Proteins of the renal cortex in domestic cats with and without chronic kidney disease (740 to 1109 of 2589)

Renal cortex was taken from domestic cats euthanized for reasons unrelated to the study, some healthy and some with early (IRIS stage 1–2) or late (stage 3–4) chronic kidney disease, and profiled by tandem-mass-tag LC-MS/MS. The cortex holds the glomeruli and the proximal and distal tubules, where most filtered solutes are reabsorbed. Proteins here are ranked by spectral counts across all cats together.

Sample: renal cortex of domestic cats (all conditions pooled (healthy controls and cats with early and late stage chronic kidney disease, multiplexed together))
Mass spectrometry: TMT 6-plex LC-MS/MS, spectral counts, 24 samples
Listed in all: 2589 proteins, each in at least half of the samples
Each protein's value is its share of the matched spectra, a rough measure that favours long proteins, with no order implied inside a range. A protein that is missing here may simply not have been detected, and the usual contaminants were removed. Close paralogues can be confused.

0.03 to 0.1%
A0A291NH67 (Ig lambda variable); A0ABI7W796 (Fatty acid binding protein 5); A0ABI7W889 (Sushi domain-containing protein); A0ABI7WIZ7 (RRM domain-containing protein); A0ABI7XSF2 (Sulfurtransferase); A0ABI7Y1N6 (Ig-like domain-containing protein); A0ABI7YWJ1 (ES1 protein homolog, mitochondrial); A0ABI7ZTP1 (MICOS complex subunit MIC13); A0ABI7ZWF6 (GTP-binding nuclear protein Ran).
A0ABI8A408 (Coronin); A0ABI8AF47 (Ig-like domain-containing protein); ABHD14B (Putative protein-lysine deacylase ABHD14B); ACE (Angiotensin-converting enzyme); ADD1 (Class II aldolase/adducin N-terminal domain-containing protein); AFM (Albumin domain-containing protein); AGT (Angiotensinogen); AK1 (Adenylate kinase isoenzyme 1); AK4 (Adenylate kinase 4).
ALDOC (Fructose-bisphosphate aldolase); ALPL (Alkaline phosphatase, tissue-nonspecific isozyme); AP2M1 (AP-2 complex subunit mu); AP3B1 (AP-3 complex subunit beta); APPL1 (Adaptor protein, phosphotyrosine interacting with PH domain and leucine zipper 1); ARG2 (Arginase); ARL6IP5 (PRA1 family protein); ASAH1 (Acid ceramidase); BCAM (Ig-like domain-containing protein).
BCKDHB (3-methyl-2-oxobutanoate dehydrogenase (2-methylpropanoyl-transferring)); BCL2L13 (Bcl-2 Bcl-2 homology region 1-3 domain-containing protein); BHMT (Betaine--homocysteine S-methyltransferase 1); BLMH (Bleomycin hydrolase); BPHL (AB hydrolase-1 domain-containing protein); CA4 (Carbonic anhydrase); CAPZA1 (F-actin-capping protein subunit alpha); CAVIN1 (Caveolae associated protein 1); CBR4 (3-ketoacyl-[acyl-carrier-protein] reductase beta subunit).
CCDC51 (Coiled-coil domain containing 51); CDC37 (Hsp90 co-chaperone Cdc37); CDC42 (Cell division control protein 42 homolog); CDH1 (Cadherin-1); CISD1 (CDGSH iron-sulfur domain-containing protein 2); CLINT1 (ENTH domain-containing protein); CORO1A (Coronin); CORO1B (Coronin); CRYAB (Alpha-crystallin B chain).
CSDE1 (Cold shock domain containing E1); CYFIP1 (Cytoplasmic FMR1-interacting protein); CYP27A1 (Cytochrome P450 family 27 subfamily A member 1); CYP4F3 (Cytochrome P450 family 4 subfamily F member 3); DDX5 (Probable ATP-dependent RNA helicase DDX5); DHRS7 (Dehydrogenase/reductase 7); DHX15 (RNA helicase); DIAPH1 (Diaphanous related formin 1); DNAJA2 (DnaJ heat shock protein family (Hsp40) member A2).
DNAJC3 (DnaJ homolog subfamily C member 3); DPP4 (Dipeptidyl peptidase 4); EIF2S2 (Eukaryotic translation initiation factor 2 subunit 2); ENPP6 (glycerophosphocholine cholinephosphodiesterase); EPB41L2 (FERM domain-containing protein); EPCAM (Epithelial cell adhesion molecule); ERP44 (Endoplasmic reticulum protein 44); ETF1 (Eukaryotic peptide chain release factor subunit 1); F13A1 (Transglutaminase-like domain-containing protein).
F9 (Coagulation factor IX); FABP4 (Cytosolic fatty-acid binding proteins domain-containing protein); FLII (FLII actin remodeling protein); GIPC2 (PDZ domain-containing protein); GLA (Alpha-galactosidase); GLG1 (Golgi apparatus protein 1); GLO1 (Lactoylglutathione lyase); GPX1 (Glutathione peroxidase); GPX3 (Glutathione peroxidase).
GPX4 (Glutathione peroxidase); GRPEL1 (GrpE protein homolog); GSTP1 (glutathione transferase); H2AC19 (Histone H2A); HEBP1 (Heme-binding protein 1); HEXB (Beta-hexosaminidase subunit beta); HNRNPA1 (RRM domain-containing protein); HNRNPA3 (RRM domain-containing protein); HNRNPC (RRM domain-containing protein).
HNRNPD (RRM domain-containing protein); HNRNPF (RRM domain-containing protein); HYKK (Hydroxylysine kinase); IBA57 (CAF17 C-terminal domain-containing protein); IDE (Insulin degrading enzyme); IDH3A (Isocitrate dehydrogenase); IDH3B (Isocitrate dehydrogenase); ILF2 (DZF domain-containing protein); IPO5 (Importin N-terminal domain-containing protein).
ITGA1 (VWFA domain-containing protein); ITGAV (Integrin subunit alpha V); JPT2 (Small ribosomal subunit protein eS19); KRT18 (IF rod domain-containing protein); KRT7 (Keratin, type II cytoskeletal 7); KRT8 (Keratin, type II cytoskeletal 8); LAD1 (Ladinin 1); LAMB1 (Laminin subunit beta 1); LAMP2 (Lysosome-associated membrane glycoprotein 2).
LGALS2 (Galectin); LOC101086441 (Flavin-containing monooxygenase); LUM (Lumican); MACROD1 (Macro domain-containing protein); MAPK3 (Mitogen-activated protein kinase); NDUFA9 (NADH dehydrogenase [ubiquinone] 1 alpha subcomplex subunit 9, mitochondrial); NDUFB10 (NADH dehydrogenase [ubiquinone] 1 beta subcomplex subunit 10); NDUFS6 (NADH dehydrogenase [ubiquinone] iron-sulfur protein 6, mitochondrial); NDUFS7 (NADH dehydrogenase [ubiquinone] iron-sulfur protein 7, mitochondrial).
NDUFV2 (NADH dehydrogenase [ubiquinone] flavoprotein 2, mitochondrial); NIPSNAP1 (NIPSNAP domain-containing protein); OCIAD1 (OCIA domain-containing protein 1); OXSM (3-oxoacyl-[acyl-carrier-protein] synthase, mitochondrial); PAOX (Amine oxidase domain-containing protein); PARVA (Parvin alpha); PDLIM5 (PDZ and LIM domain 5); PDLIM7 (PDZ and LIM domain protein 7); PGM3 (Phosphoacetylglucosamine mutase).
PGRMC2 (Cytochrome b5 heme-binding domain-containing protein); PICALM (ENTH domain-containing protein); PITPNB (Phosphatidylinositol transfer protein beta isoform); PLIN3 (Perilipin); PMPCA (Alpha-MPP); PODXL (Podocalyxin); PON1 (Paraoxonase); PPP1R7 (Protein phosphatase 1 regulatory subunit 7); PRKCSH (Glucosidase 2 subunit beta).
PRPS2 (ribose-phosphate diphosphokinase); PRXL2A (Peroxiredoxin-like 2A); PSMA3 (Proteasome subunit alpha type); PSMA4 (Proteasome subunit alpha type); PSMA5 (Proteasome subunit alpha type); PSMA7 (Proteasome subunit alpha type); PSMD14 (MPN domain-containing protein); PTBP1 (Polypyrimidine tract-binding protein 1); PTGES2 (Prostaglandin E synthase 2).
PTGES3 (Prostaglandin E synthase 3); PYCARD (PYD and CARD domain containing); QDPR (Dihydropteridine reductase); RAB2B (RAB2B, member RAS oncogene family); RAC1 (Rac family small GTPase 1); RMDN3 (Regulator of microtubule dynamics protein 3); RNASE4 (Ribonuclease 4); RPS17 (Small ribosomal subunit protein eS17); RPS27A (Ubiquitin-ribosomal protein eS31 fusion protein).
RUVBL1 (RuvB-like helicase); RUVBL2 (RuvB-like helicase); SCFD1 (Sec1 family domain containing 1); SEC22B (Vesicle-trafficking protein SEC22b); SEPTIN11 (Septin 11); SERBP1 (Hyaluronan/mRNA-binding protein domain-containing protein); SF3A1 (Splicing factor 3a subunit 1); SF3B3 (Splicing factor 3B subunit 3); SKP1 (S-phase kinase-associated protein 1).
SLC12A1 (Solute carrier family 12 member 1); SLC25A11 (Solute carrier family 25 member 11); SLC25A3 (Solute carrier family 25 member 3); SLC3A1 (Glycosyl hydrolase family 13 catalytic domain-containing protein); SLC5A12 (Solute carrier family 5 member 12); SNRPA1 (U2A'/phosphoprotein 32 family A C-terminal domain-containing protein); SNX1 (Sorting nexin-1); SNX3 (Sorting nexin-3); SNX5 (Sorting nexin 5).
SPON1 (Spondin-1); STRAP (Serine-threonine kinase receptor-associated protein); STT3A (Dolichyl-diphosphooligosaccharide--protein glycosyltransferase subunit STT3A); STX7 (Syntaxin-7); SUGCT (Succinyl-CoA:glutarate-CoA transferase); SUSD2 (Sushi domain containing 2); SYAP1 (BSD domain-containing protein); TARS1 (threonine--tRNA ligase); TGFBI (Transforming growth factor-beta-induced protein ig-h3).
TJP1 (Tight junction protein 1); TMPO (Thymopoietin); TNPO1 (Importin N-terminal domain-containing protein); TPD52 (Tumor protein D52); TPD52L2 (TPD52 like 2); TPR (Nucleoprotein TPR); TPRG1L (Actin related protein 2/3 complex subunit 4); TSFM (Elongation factor Ts, mitochondrial); TUBB (Tubulin beta chain).
TXNRD2 (thioredoxin-disulfide reductase (NADPH)); UBA7 (Sema domain-containing protein); UPP1 (Uridine phosphorylase 1); USP14 (Ubiquitin carboxyl-terminal hydrolase); USP9X (ubiquitinyl hydrolase 1); VDAC3 (Non-selective voltage-gated ion channel VDAC3); VNN1 (Pantetheinase); VPS4B (vesicle-fusing ATPase); WWC1 (Arginine--tRNA ligase, cytoplasmic).
YARS1 (Tyrosine--tRNA ligase).

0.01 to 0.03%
A0ABI7X6U1 (Drebrin like); A0ABI7XYM9 (Protein lin-7 homolog); A0ABI7Y279 (Cytochrome c oxidase subunit 6C); A0ABI7Y2M1 (60S ribosomal protein L6); A0ABI7YBU0 (Glycine--tRNA ligase); A0ABI7YJU4 (Lipocalin/cytosolic fatty-acid binding domain-containing protein); A0ABI7ZEY2 (glutathione transferase); A0ABI7ZLH7 (Dynein light chain); A0ABI7ZTK3 (DENN domain containing 6A); A0ABI8A1S3 (CDGSH iron-sulfur domain-containing protein 2); A0ABI8AAE0 (AIG1-type G domain-containing protein); A0ABI8AAP9 (Galectin); A0ABI8ABG1 (Small ribosomal subunit protein eS10); A0ABI8ASA5 (NADH dehydrogenase [ubiquinone] 1 alpha subcomplex subunit 7); ABCB7 (Iron-sulfur clusters transporter ABCB7, mitochondrial); ABCD3 (ATP binding cassette subfamily D member 3); ACTR1A (Actin related protein 1A); AKR1B1 (NADP-dependent oxidoreductase domain-containing protein); ALDH16A1 (Aldehyde dehydrogenase domain-containing protein).
ANO10 (Anoctamin); AP1B1 (AP complex subunit beta); AP1G1 (AP-1 complex subunit gamma); APEX1 (DNA-(apurinic or apyrimidinic site) endonuclease); ARL8B (ADP-ribosylation factor-like protein 8B); ATAD3A (AAA+ ATPase domain-containing protein); ATP2B1 (Calcium-transporting ATPase); BCAT1 (Branched-chain-amino-acid aminotransferase); BST1 (ADP-ribosyl cyclase/cyclic ADP-ribose hydrolase); C9orf64 (Queuosine 5'-phosphate N-glycosylase/hydrolase); CA12 (Carbonic anhydrase); CASK (Calcium/calmodulin dependent serine protein kinase); CAVIN2 (Caveolae associated protein 2); CCAR2 (DBC1/CARP1 catalytically inactive NUDIX hydrolase domain-containing protein); CLEC3B (C-type lectin domain family 3 member B); CLUH (Clustered mitochondria protein homolog); CMPK1 (UMP-CMP kinase); COBLL1 (Cordon-bleu ubiquitin-like domain-containing protein); COL6A1 (VWFA domain-containing protein).
COL6A2 (VWFA domain-containing protein); COPS3 (COP9 signalosome complex subunit 3); COQ3 (Ubiquinone biosynthesis O-methyltransferase, mitochondrial); COQ9 (Ubiquinone biosynthesis protein); CTSZ (cathepsin X); DECR2 (Peroxisomal 2,4-dienoyl-CoA reductase [(3E)-enoyl-CoA-producing]); DES (Desmin); DHRS1 (Dehydrogenase/reductase 1); DLG1 (Disks large homolog 1); ECPAS (Ecm29 proteasome adaptor and scaffold); EFEMP1 (EGF-like domain-containing protein); EHD3 (EH domain containing 3); EIF4A3 (RNA helicase); ELOB (Elongin B); EMC1 (ER membrane protein complex subunit 1); ENOSF1 (L-fuconate dehydratase); EPB41L3 (FERM domain-containing protein); EPPK1 (Epiplakin 1); FAH (Fumarylacetoacetase).
FAM120A (Family with sequence similarity 120A); FAM98B (Family with sequence similarity 98 member B); FBXO2 (F-box protein 2); FCSK (Fucose kinase); FHL2 (LIM zinc-binding domain-containing protein); FOLH1 (Folate hydrolase 1); FUNDC2 (FUN14 domain-containing protein 2); GET3 (ArsA/GET3 Anion-transporting ATPase-like domain-containing protein); GLTP (Glycolipid transfer protein); GMDS (GDP-mannose 4,6-dehydratase); GNAI3 (G protein subunit alpha i3); GNAQ (Guanine nucleotide-binding protein subunit alpha); GNB4 (G protein subunit beta 4); GNPDA1 (Glucosamine-6-phosphate isomerase); GPHN (MoaB/Mog domain-containing protein); GRHPR (Glyoxylate and hydroxypyruvate reductase); GSTA4 (glutathione transferase); GUSB (Beta-glucuronidase); H1-10 (H15 domain-containing protein).
H6PD (Hexose-6-phosphate dehydrogenase/glucose 1-dehydrogenase); HBB (Hemoglobin subunit beta-A/B); HDHD2 (Haloacid dehalogenase-like hydrolase domain-containing protein 2); HP1BP3 (Heterochromatin protein 1-binding protein 3); HRG (Histidine-rich glycoprotein); HUWE1 (HECT-type E3 ubiquitin transferase); IGF2R (Insulin like growth factor 2 receptor); IQGAP2 (IQ motif containing GTPase activating protein 2); IST1 (IST1 homolog); KCTD12 (BTB domain-containing protein); LAMC1 (Laminin subunit gamma 1); LANCL1 (Glutathione S-transferase LANCL1); LGMN (Legumain); LHPP (Phospholysine phosphohistidine inorganic pyrophosphate phosphatase); LIMS1 (LIM and senescent cell antigen-like-containing domain protein); LMCD1 (LIM and cysteine rich domains 1); LOC101086557 (Sulfotransferase); LRRC59 (Leucine rich repeat containing 59); MAPRE1 (End-binding protein 1).
MESD (LRP chaperone MESD); MRPL13 (UBC core domain-containing protein); MSRA (peptide-methionine (S)-S-oxide reductase); MTARC2 (MOSC domain-containing protein); MTDH (Metadherin); NCEH1 (Neutral cholesterol ester hydrolase 1); NDUFA5 (NADH dehydrogenase [ubiquinone] 1 alpha subcomplex subunit 5); NIPSNAP3B (NIPSNAP domain-containing protein); NNMT (Nicotinamide N-methyltransferase); OLFML1 (Olfactomedin-like domain-containing protein); OSBP (Oxysterol-binding protein); PA2G4 (Peptidase M24 domain-containing protein); PFKL (ATP-dependent 6-phosphofructokinase); PGLS (6-phosphogluconolactonase); PLPBP (Pyridoxal phosphate homeostasis protein); PLS1 (Plastin 1); PM20D1 (Peptidase M20 dimerisation domain-containing protein); PNPT1 (polyribonucleotide nucleotidyltransferase); POR (NADPH--cytochrome P450 reductase).
PPP2CA (Serine/threonine-protein phosphatase); PPP5C (Serine/threonine-protein phosphatase); PRDX4 (thioredoxin-dependent peroxiredoxin); PRKAR1A (cAMP-dependent protein kinase type I-alpha regulatory subunit); PSMA2 (Proteasome subunit alpha type); PSMB4 (Proteasome subunit beta); PSMB5 (Proteasome subunit beta); PSMD12 (PCI domain-containing protein); PSMD5 (26S proteasome non-ATPase regulatory subunit 5); PXN (Paxillin); RALA (Small monomeric GTPase); RANBP2 (RAN binding protein 2); RBM47 (RNA-binding protein 47); RCN1 (EF-hand domain-containing protein); RENBP (N-acylglucosamine 2-epimerase); RHOG (Ras homolog family member G); RO60 (TROVE domain-containing protein); RPL7 (Large ribosomal subunit protein uL30); RPLP2 (Large ribosomal subunit protein P2).
RPS13 (Small ribosomal subunit protein uS15); RPS14 (Ribosomal protein S14); RPS4X (Small ribosomal subunit protein eS4); RPS5 (Small ribosomal subunit protein uS7); RRAS (RAS related); RTN4 (Reticulon); SAE1 (SUMO-activating enzyme subunit 1); SAFB (Scaffold attachment factor B); SAR1B (small monomeric GTPase); SCRN2 (Secernin-2); SDC4 (Syndecan/Neurexin domain-containing protein); SEC23IP (DDHD domain-containing protein); SEC24C (SEC24 homolog C, COPII coat complex component); SEPTIN9 (Septin-type G domain-containing protein); SERPINB10 (Serpin B10); SERPING1 (Serpin domain-containing protein); SF3B1 (Splicing factor 3b subunit 1); SH3BGRL3 (SH3 domain-binding glutamic acid-rich-like protein 3); SLC25A12 (EF-hand domain-containing protein).
SLC5A2 (Solute carrier family 5 member 2); SNRPD2 (Small nuclear ribonucleoprotein Sm D2); SNX12 (PX domain-containing protein); SNX9 (Sorting nexin); SORBS2 (Sorbin and SH3 domain containing 2); SRP54 (Signal recognition particle 54 kDa protein); STXBP2 (Syntaxin binding protein 2); SULT1B1 (Sulfotransferase); SULT1C4 (Sulfotransferase); SWAP70 (PH domain-containing protein); TFAM (Transcription factor A, mitochondrial); TIMM44 (Mitochondrial import inner membrane translocase subunit TIM44); TMED10 (GOLD domain-containing protein); TMED4 (GOLD domain-containing protein); TMED7 (GOLD domain-containing protein); TMEM43 (Transmembrane protein 43); TOM1 (Target of myb1 membrane trafficking protein); TPM4 (Tropomyosin 4); TUBA4A (Tubulin alpha chain).
TXNL1 (PITH domain-containing protein); UBA2 (SUMO-activating enzyme subunit 2); UBE2M (Ubiquitin conjugating enzyme E2 M); UCHL1 (Ubiquitin carboxyl-terminal hydrolase); UGDH (UDP-glucose 6-dehydrogenase); UGT3A2 (glucuronosyltransferase); UPF1 (Upf1 domain-containing protein); VPS29 (Vacuolar protein sorting-associated protein 29); XPO1 (Importin N-terminal domain-containing protein).